== Saccharomyces cerevisiae SRX1 (Sulfiredoxin) ==

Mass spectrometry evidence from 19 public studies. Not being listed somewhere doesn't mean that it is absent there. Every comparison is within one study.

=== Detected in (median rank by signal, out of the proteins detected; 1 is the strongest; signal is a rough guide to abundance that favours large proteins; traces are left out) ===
  colonies  #1400 of 2500 (1 study)
  cultured cells  #1900 of 3500 (11 studies, middle half 1400 to 2400)

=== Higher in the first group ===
  tunicamycin (4 h) vs untreated, in rpn4 deletion cells, in wild-type Saccharomyces cerevisiae cells grown in SCD medium: 2x (n=4)
  42 °C for 60 min vs 25 °C, wild type, in Saccharomyces cerevisiae cells: quantified only in WT soluble 42C (n=3)
  5 h vs 0 h in sporulation medium, in diploid SK1 budding yeast cells: 3.3x (n=3)
  10 h vs 0 h in sporulation medium, in diploid SK1 budding yeast cells: 2.8x (n=3)
  rrp6 deletion vs wild type, both naive, in Saccharomyces cerevisiae BY4741 rrp6 deletion cells vs Saccharomyces cerevisiae BY4741 wild-type cells: 1.7x (n=4)
  nocodazole mitotic arrest (90 min) vs early S-phase (30 min) after release from G1, in W303 Saccharomyces cerevisiae cells synchronized in G1 with alpha factor and released: 1.5x (n=3)
  H2O2 (0.4 mM, 1 h) vs unstressed, wild-type strain, in Saccharomyces cerevisiae wild-type BY4742 cells grown in SCD medium: quantified only in WT H2O2 (n=4)
  H2O2 (0.4 mM, 1 h) vs unstressed, eIF4G1-only strain, in Saccharomyces cerevisiae homogenic eIF4G1-only strain cells grown in SCD medium: quantified only in 4G1h H2O2 (n=4)
  H2O2 (0.4 mM, 1 h) vs unstressed, eIF4G2-only strain, in Saccharomyces cerevisiae homogenic eIF4G2-only strain cells grown in SCD medium: quantified only in 4G2h H2O2 (n=3)
  desiccated and rehydrated soluble fraction vs total lysate, in clarified lysate of Saccharomyces cerevisiae BY4742 cells from log-phase culture: 1.5x (n=3)
  PSD1 overexpression import stress vs no stress, in whole-cell lysates of W303 yeast expressing V5-Pdr3: 1.6x (n=3)

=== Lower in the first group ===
  Hsf1 depletion with Msn2/Msn4 deletion vs wild type, at 42 °C for 60 min, in Saccharomyces cerevisiae cells: quantified only in WT soluble 42C (n=3)
  2 h recovery vs YPE growth, wild type, in Saccharomyces cerevisiae cells: 2.2x (n=3)
  pho81 deletion vs wild type, both under phosphate starvation, in Saccharomyces cerevisiae W303-derived yeast cells: 1.8x (n=3)
  atg13 pho81 double deletion vs wild type, both under phosphate starvation, in Saccharomyces cerevisiae W303-derived yeast cells: 1.6x (n=3)
  atg13 deletion vs wild type, both under nitrogen starvation, in Saccharomyces cerevisiae W303-derived yeast cells: 3x (n=3)
  atg13 pho81 double deletion vs wild type, both under nitrogen starvation, in Saccharomyces cerevisiae W303-derived yeast cells: 2.5x (n=3)
  oleate vs glucose as carbon source, in whole cells of Saccharomyces cerevisiae strain BY4741: 2.2x (n=4)

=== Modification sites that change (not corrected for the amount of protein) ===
  T112 phosphorylation (P36077): nocodazole mitotic arrest (90 min) vs early S-phase (30 min) after release from G1, in W303 Saccharomyces cerevisiae cells synchronized in G1 with alpha factor and released: 2.3x higher (n=3)